## XP_020940527.1, proline-rich basic protein 1 in Sus scrofa

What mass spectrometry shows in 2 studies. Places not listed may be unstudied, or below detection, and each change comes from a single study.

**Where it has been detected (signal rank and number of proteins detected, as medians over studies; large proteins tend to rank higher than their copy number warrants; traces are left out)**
- skeletal muscle: rank 1000 of 1800 (2 studies, 940 to 1100)
- skeletal muscle (thigh): rank 1000 of 1700 (1 study)
- skeletal muscle (upper arm): rank 1000 of 1600 (1 study)